## Organelle assignments of proteins in human MRC-5 fibroblasts 120 hours after cytomegalovirus infection (1 to 195 of 1367)

MRC-5 cells are human fetal lung fibroblasts that are fully permissive for human cytomegalovirus (HCMV), a betaherpesvirus whose replication cycle lasts several days and extensively remodels host membranes. Infected cells were broken open and separated by differential centrifugation. Each protein's distribution across the fractions was compared with that of known organelle markers to assign it to a compartment. At 120 hours the infection is in its late phase, when new virions are assembled and released.

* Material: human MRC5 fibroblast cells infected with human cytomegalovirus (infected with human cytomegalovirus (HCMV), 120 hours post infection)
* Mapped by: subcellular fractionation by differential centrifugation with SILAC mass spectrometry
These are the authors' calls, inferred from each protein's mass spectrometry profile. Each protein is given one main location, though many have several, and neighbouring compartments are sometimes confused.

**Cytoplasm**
* ACTG1
* ACTN4
* ACTR2
* ACTR3
* AHNAK; UniProt's location: nucleus
* ALDOA
* ANXA1
* ANXA2; UniProt's location: secreted and extracellular space
* ANXA5
* ANXA6
* ARF1; UniProt's location: Golgi and synapse
* ARHGDIA
* ARPC2
* ARPC4
* CAND1
* CAP1; UniProt's location: cell membrane
* CAPNS1
* CAPZA1
* CAPZB
* CD99; UniProt's location: membrane
* CDH13
* CFL1
* CHMP6; UniProt's location: endomembrane system and endosome membrane
* CLIC1
* CLIC4
* CNN1
* CNN2
* CNN3
* CORO1C
* COTL1
* CRIP2
* CROCC
* CSRP1; UniProt's location: nucleus
* CSRP2; UniProt's location: nucleus
* CTTN
* DBN1
* EDIL3; UniProt's location: secreted
* EEA1
* EHD2
* EHD4; UniProt's location: early endosome membrane and recycling endosome membrane
* ENAH
* ENO1
* EPB41L2
* ESD
* EZR
* FERMT2
* GAPDH
* GDI2
* GPI
* GSTO1
* HGS
* HSP90AA1
* HSP90AB1
* HSPA4
* ILK
* LASP1
* LGALS1
* LIMS1; UniProt's location: cell junction and focal adhesion
* LMO7
* MSN
* MYO1C
* NHERF1
* NIBAN2
* PACSIN2
* PALM2AKAP2; UniProt's location: apical cell membrane
* PDCD10
* PDLIM1
* PFN1
* PGAM1
* PGK1
* PIP4K2A
* PLS3
* PPP1R18
* PRDX2
* PRDX6
* PRKAR1A; UniProt's location: cell membrane
* PRKAR2A
* PSMA7
* RAP2C
* RDX
* RHOA
* RPS19
* RRAGA
* S100A10
* S100A11
* S100A6
* SEPTIN9
* SFN
* SFT2D2; UniProt's location: membrane
* SH3BGRL3
* SLC7A5; UniProt's location: apical cell membrane and cell membrane
* SNX8; UniProt's location: early endosome membrane
* ST13
* STIP1
* STXBP2
* TAGLN
* TAGLN2
* TBC1D10A; UniProt's location: cell projection and microvillus
* TKT
* TLN1
* TPI1
* TPM3
* TPM4
* TSPAN3; UniProt's location: membrane
* UCHL1
* VAMP3; UniProt's location: early endosome membrane and recycling endosome membrane
* VASP
* VCL
* WDR1
* YIPF5
* YWHAB
* YWHAE
* YWHAG
* YWHAH
* YWHAQ
* YWHAZ
* ZDHHC5; UniProt's location: cell membrane and synapse
* ZYX

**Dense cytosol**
* ACLY
* ACTC1
* ADH5
* AHSA1
* ANXA4; UniProt's location: zymogen granule membrane
* ANXA7
* APRT
* ATIC
* BLVRB
* CAMK2D; UniProt's location: cell membrane and sarcolemma
* CAPN1
* CCT2
* CCT3
* CCT4
* COPG1
* DHX15; UniProt's location: nucleus and nucleolus
* DNAJB2
* DOHH
* DPYSL2
* DYNC1H1
* EEF1A1
* EEF1G
* EIF2S2
* EIF4G2
* ELOB; UniProt's location: nucleus
* FARSB
* FASN
* FHL1
* FHL2
* GALE
* GART
* GFPT1
* GSTM3
* GSTP1
* HDLBP
* HSPB1
* HSPB8
* HSPH1
* IFIT3
* IGF2BP2
* IMPDH2
* IPO7
* KIF5B
* MX1
* MYLK
* NAP1L1
* NME2
* NUP205; UniProt's location: nucleus and nuclear pore complex
* PALLD
* PAPSS2
* PCBP1
* PCNA; UniProt's location: nucleus
* PDLIM5
* PDLIM7
* PEA15
* PFKL
* PFKP
* PGD
* PKM
* PPP1CB
* PSMC1
* PSMC2
* PSMC3
* PSMC4
* PSMC5
* PSMD1
* PSMD11
* PSMD2
* PSMD6
* PSMD8
* PTGES3
* PYGB
* RACK1
* RAN
* RARS1
* RHEB
* RHOC; UniProt's location: cell membrane and cleavage furrow

Lysosomal proteins such as cathepsin B, legumain, prosaposin and arylsulfatase A group together, and mitochondrial translation and respiratory-chain proteins form a coherent mitochondrial class. The 'dense cytosol' class gathers large assemblies such as ribosomes, proteasome and chaperonin subunits that sediment like organelles. These assignments rest on co-sedimentation, so proteins in large complexes or shuttling between compartments can land in an unexpected class.